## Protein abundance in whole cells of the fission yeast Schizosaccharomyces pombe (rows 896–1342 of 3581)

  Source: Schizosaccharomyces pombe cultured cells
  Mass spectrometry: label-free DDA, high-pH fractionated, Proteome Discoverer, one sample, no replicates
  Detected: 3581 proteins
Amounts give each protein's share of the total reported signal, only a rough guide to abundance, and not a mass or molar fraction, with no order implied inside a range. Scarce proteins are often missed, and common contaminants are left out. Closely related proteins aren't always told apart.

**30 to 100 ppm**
aah1 (Alpha-amylase 1); aah3 (Alpha-amylase 3); aca1 (N-acetyltransferase aca1); ach1 (Acetyl-CoA hydrolase); acp1 (F-actin-capping protein subunit alpha); adi1 (Acireductone dioxygenase); afg2 (ATPase family gene 2 protein); agl1 (Alpha-glucosidase); alg11 (GDP-Man:Man(3)GlcNAc(2)-PP-Dol alpha-1,2-mannosyltransferase); alg2 (Alpha-1,3/1,6-mannosyltransferase alg2); alg9 (Alpha-1,2-mannosyltransferase alg9); alo1 (D-arabinono-1,4-lactone oxidase); alp5 (Actin-related protein 4); ape4 (Aspartyl aminopeptidase 1); apm1 (AP-1 complex subunit mu-1); apq12 (Nuclear membrane organization protein apq12); arg3 (Ornithine carbamoyltransferase, mitochondrial); arg7 (Argininosuccinate lyase); ase1 (Anaphase spindle elongation protein 1); atp12 (Protein atp12, mitochondrial).
atp15 (Putative ATP synthase subunit epsilon, mitochondrial); atp16 (ATP synthase subunit delta, mitochondrial); atp17 (ATP synthase subunit f, mitochondrial); atp20 (ATP synthase subunit g, mitochondrial); atp5 (ATP synthase subunit 5, mitochondrial); avt3 (Vacuolar amino acid transporter 3); bag102 (BAG family molecular chaperone regulator 1B); bdf1 (SWR1 complex bromodomain subunit bdf1); bem46 (Protein bem46); bms1 (Ribosome biogenesis protein bms1); bro1 (Vacuolar protein-sorting protein bro1); brx1 (Ribosome biogenesis protein brx1); btb2 (BTB/POZ domain-containing protein 2); cbc1 (Nuclear cap-binding protein subunit 1); ccr4 (CCR4-Not complex 3'-5'-exoribonuclease subunit Ccr4); cdc15 (Cell division control protein 15); cdc2 (Cyclin-dependent kinase 1); cdc73 (Cell division control protein 73); cfr1 (Cell fusion protein cfr1); cip2 (RNA-binding post-transcriptional regulator cip2).
cki1 (Casein kinase I homolog 1); cki3 (Casein kinase I homolog 3); cmb1 (Cytosine-containing mismatch-binding protein 1); coq11 (Ubiquinone biosynthesis protein coq11, mitochondrial); coq6 (Ubiquinone biosynthesis monooxygenase COQ6, mitochondrial); cox12 (Cytochrome c oxidase subunit 12, mitochondrial); cox6 (Cytochrome c oxidase subunit 6, mitochondrial); crd1 (Cardiolipin synthase (CMP-forming) / mitochondrial hydrolase fusion protein); css1 (Inositol phosphosphingolipids phospholipase C); csx2 (Protein csx2); cta1 (Catalase); ctr4 (Copper transport protein ctr4); cut15 (Importin subunit alpha-1); cwh43 (Protein cwh43); cym1 (Presequence protease, mitochondrial); cyt1 (Cytochrome c1, heme protein, mitochondrial); dbp10 (ATP-dependent RNA helicase dbp10); dbp8 (ATP-dependent RNA helicase dbp8); dbp9 (ATP-dependent RNA helicase dbp9); dhp1 (5'-3' exoribonuclease 2).
dis3 (Exosome complex exonuclease dis3); dlc1 (Dynein light chain Tctex-type); dnf2 (Phospholipid-transporting ATPase dnf2); dnm1 (Dynamin-related protein dnm1); dph1 (Deubiquitination-protection protein dph1); dri1 (RNA-binding protein involved in heterochromatin assembly dri1); dtd1 (D-aminoacyl-tRNA deacylase); dus3 (tRNA-dihydrouridine(47) synthase [NAD(P)(+)]); egt2 (Hercynylcysteine sulfoxide lyase); ekc1 (Extragenic suppressor of kinetochore protein 1); elp2 (Elongator complex protein 2); emc1 (ER membrane protein complex subunit 1); enp2 (Ribosome biogenesis protein enp2 homolog); ent1 (Epsin-1); erg27 (3-keto-steroid reductase erg27); erg32 (Delta(7)-sterol 5(6)-desaturase erg32); erg7 (Lanosterol synthase erg7); eri1 (3'-5' exonuclease eri1); erm1 (Putative endoplasmic reticulum metallopeptidase 1); ero11 (ERO1-like protein 1).
erv25 (Endoplasmic reticulum vesicle protein 25); esf1 (Pre-rRNA-processing protein esf1); fat1 (Actin-interacting protein 3 homolog); fio1 (Iron transport multicopper oxidase fio1); fip1 (Plasma membrane iron permease); fma1 (Methionine aminopeptidase 1); fmn1 (Riboflavin kinase); gad8 (Serine/threonine-protein kinase gad8); gas5 (1,3-beta-glucanosyltransferase gas5); gcn3 (Translation initiation factor eIF2B subunit alpha); gcs1 (Glutamate--cysteine ligase); gcv3 (Putative glycine cleavage system H protein, mitochondrial); gde1 (Glycerophosphocholine phosphodiesterase gde1); get4 (Golgi to ER traffic protein 4); ght2 (High-affinity glucose transporter ght2); gmf1 (Actin-depolymerizing factor gmf1); gsk3 (Protein kinase gsk3); gsk31 (Protein kinase gsk31); gtb1 (Glucosidase 2 subunit beta); hem12 (Uroporphyrinogen decarboxylase).
hip1 (Protein hir1); his5 (Imidazoleglycerol-phosphate dehydratase); hrp1 (Chromodomain helicase hrp1); hrp3 (Chromodomain helicase hrp3); imp2 (Septation protein imp2); imp4 (U3 small nucleolar ribonucleoprotein protein imp4); inv1 (Invertase); isp6 (Sexual differentiation process putative subtilase-type proteinase isp6); isu1 (Iron sulfur cluster assembly protein 1, mitochondrial); itr2 (Myo-inositol transporter 2); its8 (GPI ethanolamine phosphate transferase 1); iws1 (Transcription factor iws1); kap104 (Importin subunit beta-2); kap109 (Importin-alpha re-exporter); kap95 (Importin subunit beta-1); kes1 (Protein kes1); kex1 (Pheromone-processing carboxypeptidase kex1); kgd2 (Probable dihydrolipoyllysine-residue succinyltransferase component of 2-oxoglutarate dehydrogenase complex, mitochondrial); les1 (Nuclear bridge Ish domain protein les1); los1 (Exportin-T).
lsb5 (Protein lsb5); lsg1 (Large subunit GTPase 1); lsm4 (LSM complex subunit lsm4); mas2 (Probable mitochondrial-processing peptidase subunit alpha); mcm2 (DNA replication licensing factor mcm2); mcm3 (DNA replication licensing factor mcm3); mcm5 (DNA replication licensing factor mcm5); mcm6 (DNA replication licensing factor mcm6); mdb1 (DNA damage response protein Mdb1); mdj1 (DnaJ homolog 1, mitochondrial); mdn1 (Midasin); mep33 (mRNA export protein 33); met6 (Homoserine O-acetyltransferase); mkt1 (Post-transcriptional regulator mkt1); mms19 (DNA repair/transcription protein mms19); mog1 (Nuclear import protein mog1); mpc1 (Probable mitochondrial pyruvate carrier 1); mpp10 (U3 small nucleolar ribonucleoprotein protein mpp10); mpr1 (Multistep phosphorelay regulator 1); mra1 (Ribosomal RNA small subunit methyltransferase mra1).
mrd1 (Multiple RNA-binding domain-containing protein 1); mri1 (Methylthioribose-1-phosphate isomerase); mug138 (Putative zinc protease mug138); mug157 (Meiotically up-regulated gene 157 protein); mug161 (CWF19-like protein mug161); mug35 (Meiotically up-regulated gene 35 protein); mxr1 (Probable peptide methionine sulfoxide reductase); myo2 (Myosin type-2 heavy chain 1); nas2 (Probable 26S proteasome regulatory subunit p27); ncb2 (Negative cofactor 2 complex subunit beta); nhp2 (H/ACA ribonucleoprotein complex subunit nhp2); nhp6 (Non-histone chromosomal protein 6); nmd3 (60S ribosomal export protein nmd3); nmt1 (Glycylpeptide N-tetradecanoyltransferase); nop12 (Nucleolar protein 12); not3 (General negative regulator of transcription subunit 3); nrf1 (Vacuolar transporter chaperone complex subunit 1); nsa1 (Ribosome biogenesis protein nsa1); nsa2 (Ribosome biogenesis protein nsa2); nsp1 (Nucleoporin nsp1).
nudc (Nuclear movement protein nudc); nup146 (Nucleoporin nup146); nup184 (Nucleoporin nup184); nup211 (Nucleoporin nup211); nup44 (Nucleoporin nup44); nup60 (Nucleoporin nup60); oaa1 (Oxaloacetate tautomerase oaa1, mitochondrial); ogm4 (Dolichyl-phosphate-mannose--protein mannosyltransferase 4); P00709ups (Alpha-lactalbumin (Chain 20-142)); P01008ups (Antithrombin-III (Chain 33-464)); pab2 (Polyadenylate-binding protein 2); pal1 (Protein pal1); pan6 (Pantoate--beta-alanine ligase); pdc2 (Deadenylation-dependent mRNA-decapping factor pdc2); pdf1 (Palmitoyl-protein thioesterase-dolichyl pyrophosphate phosphatase fusion 1); pho4 (Thiamine-repressible acid phosphatase pho4); pho88 (SRP-independent targeting protein 3 homolog); pi041 (Uncharacterized J domain-containing protein C17A3.05c); pi048 (Uncharacterized alpha-1,2-galactosyltransferase C8D2.17); pir2 (NURS complex subunit pir2).
plb2 (Probable lysophospholipase 2); plb3 (Probable lysophospholipase 3); pmc1 (Calcium-transporting ATPase 2); pmd1 (Leptomycin B resistance protein pmd1); pmt3 (Ubiquitin-like protein pmt3/smt3); pnn1 (Pinin homolog 1); pob1 (Protein pob1); pob3 (FACT complex subunit pob3); pol5 (rDNA transcriptional regulator pol5); pom152 (Nucleoporin pom152); ppa2 (Major serine/threonine-protein phosphatase PP2A-2 catalytic subunit); ppe1 (Serine/threonine-protein phosphatase ppe1); ppp1 (Pescadillo homolog); ppr8 (Pentatricopeptide repeat-containing protein 8, mitochondrial); pre8 (Probable proteasome subunit alpha type-2); prp2 (Splicing factor U2AF 59 kDa subunit); prp28 (Pre-mRNA-splicing ATP-dependent RNA helicase prp28); prw1 (RbAp48-related WD40 repeat-containing protein prw1); psh3 (Secretory component protein psh3); psi1 (Protein psi1).
psm1 (Structural maintenance of chromosomes protein 1); psm3 (Structural maintenance of chromosomes protein 3); psp3 (Subtilase-type proteinase psp3); pst1 (Paired amphipathic helix protein pst1); psu1 (Probable secreted beta-glucosidase PSU1); ptc2 (Protein phosphatase 2C homolog 2); ptf1 (Pdp3-interacting factor 1); ptl2 (Triacylglycerol lipase ptl2); ptr1 (E3 ubiquitin-protein ligase ptr1); pub1 (E3 ubiquitin-protein ligase pub1); puf6 (Pumilio homology domain family member 6); pvg1 (Pyruvyl transferase 1); qcr8 (Cytochrome b-c1 complex subunit 8); rae1 (Poly(A)+ RNA export protein); ras1 (Ras-like protein 1); rcf2 (Respiratory supercomplex factor 2 homolog C1565.01); rcl1 (rRNA processing protein rcl1); ret3 (Probable coatomer subunit zeta); rga3 (Probable Rho-type GTPase-activating protein 3); rga7 (Probable Rho-GTPase-activating protein 7).
rga8 (Rho-GTPase-activating protein 8); rhb1 (GTP-binding protein rhb1); rib4 (6,7-dimethyl-8-ribityllumazine synthase); rip1 (Cytochrome b-c1 complex subunit Rieske, mitochondrial); rkr1 (E3 ubiquitin-protein ligase listerin); rlp24 (Ribosome biogenesis protein rlp24); rmt2 (Protein arginine N-methyltransferase 2); rmt3 (Ribosomal protein arginine N-methyltransferase rmt3); rna14 (mRNA 3'-end-processing protein rna14); rpa49 (DNA-directed RNA polymerase I subunit rpa49); rpb11 (DNA-directed RNA polymerase II subunit RPB11); rpb5 (DNA-directed RNA polymerases I, II, and III subunit RPABC1); rpc19 (DNA-directed RNA polymerases I and III subunit RPAC2); rpl3002 (Large ribosomal subunit protein eL30B); rpl4302 (Large ribosomal subunit protein eL43B); rpn10 (26S proteasome regulatory subunit rpn10); rpn8 (26S proteasome regulatory subunit rpn8); rrb1 (Ribosome assembly protein rrb1); rrp3 (ATP-dependent rRNA helicase rrp3); rrp45 (Exosome complex component rrp45).
rsa4 (Ribosome assembly protein 4); sdo1 (Ribosome maturation protein sdo1); sds21 (Serine/threonine-protein phosphatase PP1-2); sds22 (Protein phosphatase 1 regulatory subunit SDS22); seb1 (Rpb7-binding protein seb1); sec62 (Translocation protein sec62); sec65 (Signal recognition particle sec65 subunit); sec71 (ADP-ribosylation factor guanine nucleotide-exchange factor sec71); sec72 (ADP-ribosylation factor guanine nucleotide-exchange factor sec72); seh1 (Nucleoporin seh1); sla1 (Actin cytoskeleton-regulatory complex protein sla1); slm1 (Cytoskeletal signaling protein slm1); slt1 (Protein slt1); smd2 (Small nuclear ribonucleoprotein Sm D2); snf21 (Chromatin structure-remodeling complex subunit snf21); snr1 (Small ribosomal subunit protein mS47); sod1 (Superoxide dismutase [Cu-Zn]); SPAC1039.06 (D-serine dehydratase); SPAC10F6.14c (ABC1 family protein C10F6.14c); SPAC1142.04 (Uncharacterized NOC2 family protein C1142.04).
SPAC11D3.15 (Uncharacterized protein C11D3.15); SPAC1486.06 (Probable nicotinate phosphoribosyltransferase); SPAC14C4.04 (Uncharacterized protein C14C4.04); SPAC1527.03 (Uncharacterized HTH La-type RNA-binding protein C1527.03); SPAC1565.05 (Uncharacterized protein C1565.05); SPAC1687.21 (Probable phosphatase C1687.21); SPAC16C9.02c (S-methyl-5'-thioadenosine phosphorylase); SPAC16C9.04c (Putative general negative regulator of transcription C16C9.04c); SPAC16E8.17c (Succinate--CoA ligase [ADP-forming] subunit alpha, mitochondrial); SPAC17C9.06 (SAM50-like protein SPAC17C9.06); SPAC17H9.13c (Probable glutamate 5-kinase); SPAC1851.02 (Uncharacterized acyltransferase C1851.02); SPAC19B12.01 (TPR repeat-containing protein C19B12.01); SPAC1B9.03c (Brix domain-containing protein C1B9.03c); SPAC20G4.01 (ABC transporter domain-containing protein C20G4.01); SPAC22F8.05 (Putative alpha,alpha-trehalose-phosphate synthase [UDP-forming] 100 kDa subunit); SPAC23A1.17 (SH3 domain-containing protein C23A1.17); SPAC24B11.05 (Uncharacterized protein C24B11.05); SPAC27F1.06c (Probable peptidyl-prolyl cis-trans isomerase C27F1.06c); SPAC2E11.15 (Uncharacterized protein UNK4,15).
SPAC2E1P5.05 (Uncharacterized WD repeat-containing protein C2E1P5.05); SPAC31A2.04c (Probable proteasome subunit beta type-4); SPAC323.04 (Uncharacterized ABC transporter ATP-binding protein C323.04); SPAC3A12.13c (Probable eukaryotic translation initiation factor 3 subunit J); SPAC3F10.09 (1-(5-phosphoribosyl)-5-[(5-phosphoribosylamino)methylideneamino] imidazole-4-carboxamide isomerase); SPAC3G9.05 (Uncharacterized protein C3G9.05); SPAC3G9.11c (Putative pyruvate decarboxylase C3G9.11c); SPAC3H8.02 (CRAL-TRIO domain-containing protein C3H8.02); SPAC3H8.07c (Probable prefoldin subunit 3); SPAC4A8.14 (Ribose-phosphate pyrophosphokinase 1); SPAC4F10.09c (Uncharacterized protein C4F10.09c); SPAC4G8.07c (tRNA (uracil(54)-C(5))-methyltransferase); SPAC4G9.15 (Very-long-chain 3-oxoacyl-CoA reductase); SPAC4H3.01 (Uncharacterized J domain-containing protein C4H3.01); SPAC513.07 (Putative uncharacterized oxidoreductase C513.07); SPAC644.05c (Probable deoxyuridine 5'-triphosphate nucleotidohydrolase); SPAC644.09 (Pyridoxal phosphate homeostasis protein); SPAC644.13c (Protein YIP4); SPAC664.02c (Probable actin-related protein 8); SPAC6B12.04c (Uncharacterized aminotransferase C6B12.04c).
SPAC732.02c (Probable fructose-2,6-bisphosphatase C732.02c); SPAC8C9.12c (Uncharacterized mitochondrial carrier C8C9.12c); SPAC926.08c (Ribosome production factor 2 homolog); SPAC977.12 (Probable L-asparaginase 2); SPAP32A8.02 (Uncharacterized oxidoreductase P32A8.02); SPAPB17E12.14c (Probable 6-phosphofructo-2-kinase PB17E12.14c); SPAPJ696.02 (SH3 domain-containing protein PJ696.02); SPBC11C11.06c (Uncharacterized protein C11C11.06c); SPBC1271.04c (Probable deoxyhypusine synthase); SPBC1271.07c (Uncharacterized N-acetyltransferase C1271.07c); SPBC1271.14 (Arginine biosynthesis bifunctional protein ArgJ, mitochondrial); SPBC1347.09 (Uncharacterized methyltransferase C1347.09); SPBC15D4.09c (Probable cystathionine gamma-synthase); SPBC16D10.01c (Probable assembly chaperone of rpl4); SPBC16E9.02c (CUE domain-containing protein 5); SPBC16E9.10c (Uncharacterized AAA domain-containing protein C16E9.10c); SPBC1711.05 (LisH domain-containing protein C1711.05); SPBC1711.16 (Uncharacterized WD repeat-containing protein C17D11.16); SPBC1773.17c (Putative 2-hydroxyacid dehydrogenase C1773.17c); SPBC18E5.01 (Uncharacterized protein C18E5.01).
SPBC19G7.17 (Uncharacterized protein C19G7.17); SPBC215.10 (Uncharacterized hydrolase C215.10); SPBC216.03 (UPF0659 protein C216.03); SPBC21C3.12c (Thioredoxin domain-containing protein C21C3.12c); SPBC29A3.06 (Probable U3 small nucleolar RNA-associated protein 18); SPBC29A3.09c (Uncharacterized ABC transporter ATP-binding protein C29A3.09c); SPBC29A3.16 (Ribosome biogenesis regulatory protein homolog); SPBC2F12.05c (Oxysterol-binding protein homolog C2F12.05c); SPBC2G2.13c (Deoxycytidylate deaminase); SPBC2G5.01 (UPF0674 endoplasmic reticulum membrane protein C2G5.01); SPBC30D10.14 (Uncharacterized AIM2 family protein C30D10.14); SPBC36.03c (Uncharacterized transporter C36.03c); SPBC3D6.12 (Uncharacterized WD repeat-containing protein C3D6.12); SPBC3H7.07c (Probable phosphoserine phosphatase); SPBC4.03c (Uncharacterized protein C4.03c); SPBC428.15 (Uncharacterized GTP-binding protein C428.15); SPBC4F6.05c (L-type lectin-like domain-containing protein C4F6.05c); SPBC4F6.14 (Uncharacterized RNA-binding protein C4F6.14); SPBC56F2.08c (Pumilio domain-containing protein C56F2.08c); SPBC713.04c (Periodic tryptophan protein 2 homolog).
SPBC713.09 (Uncharacterized protein C713.09); SPBC83.16c (Inclusion body clearance protein IML2); SPBC887.17 (Putative xanthine/uracil permease C887.17); SPBC902.04 (Uncharacterized RNA-binding protein C902.04); SPBP16F5.05c (Ankyrin repeat-containing protein P16F5.05c); SPBP35G2.12 (Uncharacterized Nudix hydrolase P35G2.12); SPBP35G2.14 (Pumilio domain-containing protein P35G2.14); SPCC1020.07 (Putative uncharacterized hydrolase C1020.07); SPCC126.08c (L-type lectin-like domain-containing protein C126.08c); SPCC1393.09c (RWD domain-containing protein C1393.09c); SPCC1450.12 (PX domain-containing protein C1450.12); SPCC14G10.04 (Uncharacterized protein C14G10.04); SPCC1672.07 (U3 small nucleolar RNA-associated protein 21 homolog); SPCC1672.11c (Probable cation-transporting ATPase C1672.11c); SPCC1682.09c (Uncharacterized mitochondrial carrier C1682.09c); SPCC1827.02c (Probable choline-phosphate cytidylyltransferase); SPCC320.08 (Uncharacterized solute carrier family 35 member C320.08); SPCC417.16 (NADH dehydrogenase [ubiquinone] 1 alpha subcomplex subunit 4 homolog); SPCC550.15c (Cytoplasmic 60S subunit biogenesis factor SPCC550.15c); SPCC553.02 (Putative glutamine-dependent NAD(+) synthetase).
SPCC553.06 (Uncharacterized protein C553.06); SPCC594.02c (Uncharacterized protein C594.02c); SPCC622.14 (Uncharacterized protein C622.14); SPCC663.13c (Uncharacterized N-acetyltransferase C663.13c); SPCC663.15c (Uncharacterized protein C663.15c); SPCC736.13 (Uncharacterized oxidoreductase C736.13); SPCC737.06c (Putative glutamate--cysteine ligase regulatory subunit); SPCC777.12c (Uncharacterized protein C777.12c); SPCC830.09c (Ribonuclease P/MRP protein subunit POP5); SPCC830.10 (Inosine triphosphate pyrophosphatase); SPCC965.06 (Putative voltage-gated potassium channel subunit beta); spj1 (DnaJ-related protein spj1); spm1 (Mitogen-activated protein kinase spm1); spm2 (Ubiquitin-conjugating enzyme spm2); spn1 (Septin homolog spn1); spn2 (Septin homolog spn2); spn3 (Septin homolog spn3); spo14 (Membrane glycoprotein spo14); srp1 (Pre-mRNA-splicing factor srp1); srp101 (Signal recognition particle receptor subunit alpha homolog).
srp68 (Signal recognition particle subunit srp68); ssr1 (SWI/SNF and RSC complexes subunit ssr1); ssr3 (SWI/SNF and RSC complexes subunit ssr3); stg1 (Transgelin); sts1 (Delta(24(24(1)))-sterol reductase); sts5 (Protein sts5); svf1 (Ceramide-binding protein svf1); syb1 (Synaptobrevin homolog 1); syj2 (Inositol-1,4,5-trisphosphate 5-phosphatase 2); syo2 (Armadillo repeat protein involved in nucleocytoplasmic transport Syo2); syp1 (Cytoskeletal protein syp1); Tf2-8 (Transposon Tf2-8 polyprotein); tfg3 (Transcription initiation factor TFIID subunit 14); tfs1 (Transcription elongation factor S-II); thi4 (Probable thiamine biosynthetic bifunctional enzyme); tif222 (Translation initiation factor eIF2B subunit beta); tif224 (Translation initiation factor eIF2B subunit delta); tif5 (Probable eukaryotic translation initiation factor 5); tif6 (Eukaryotic translation initiation factor 6); tim11 (ATP synthase subunit e, mitochondrial).
tim21 (Mitochondrial import inner membrane translocase subunit tim21); tim50 (Mitochondrial import inner membrane translocase subunit tim50); tim8 (Mitochondrial import inner membrane translocase subunit tim8); tim9 (Mitochondrial import inner membrane translocase subunit tim9); tma20 (Translation machinery-associated protein 20); tom22 (Mitochondrial import receptor subunit tom22); top2 (DNA topoisomerase 2); tor2 (Serine/threonine-protein kinase tor2); tra1 (SAGA complex/NuA4 acetyltransferase complex subunit Tra1); tra2 (NuA4 acetyltransferase complex subunit Tra2); trm1 (tRNA (guanine(26)-N(2))-dimethyltransferase); trm4a (Multisite-specific tRNA:(cytosine-C(5))-methyltransferase trm4a); trm4b (Multisite-specific tRNA:(cytosine-C(5))-methyltransferase trm4b); tsr1 (Ribosome biogenesis protein tsr1); tum1 (Probable 3-mercaptopyruvate sulfurtransferase); tup12 (Transcriptional repressor tup12); tvp18 (Golgi apparatus membrane protein tvp18); ubc4 (Ubiquitin-conjugating enzyme E2 4); ubp12 (Probable ubiquitin carboxyl-terminal hydrolase 12); ubp5 (Ubiquitin carboxyl-terminal hydrolase 5).
ubp6 (Ubiquitin carboxyl-terminal hydrolase 6); uch2 (Ubiquitin carboxyl-terminal hydrolase 2); ucp8 (UBA domain-containing protein 8); uds1 (Up-regulated during septation protein 1); ufd1 (Ubiquitin fusion degradation protein 1); ufd2 (Ubiquitin conjugation factor E4); urg3 (Protein urg3); utp13 (Probable U3 small nucleolar RNA-associated protein 13); utp17 (U3 small nucleolar RNA-associated protein 17); utp20 (U3 small nucleolar RNA-associated protein 20); utp22 (U3 small nucleolar RNA-associated protein 22); utp4 (U3 small nucleolar RNA-associated protein 4); utp5 (U3 small nucleolar RNA-associated protein 5); vma8 (V-type proton ATPase subunit D); vps1302 (Intermembrane lipid transfer protein vps1302); vps26 (Vacuolar protein sorting-associated protein 26); vps35 (Vacuolar protein sorting-associated protein 35); vps45 (Vacuolar protein sorting-associated protein 45); vps74 (Vacuolar protein sorting-associated protein 74); vti1 (Vesicle transport v-SNARE protein vti1).
win1 (MAP kinase kinase kinase win1); yakc (Aldo-keto reductase yakc [NADP(+)]); ymc1 (Glutamate/glycine mitochondrial carrier ymc1); ypt71 (Ypt/Rab-type GTPase ypt71); ytm1 (Ribosome biogenesis protein ytm1); zrt1 (Zinc-regulated transporter 1); zta1 (Probable quinone oxidoreductase).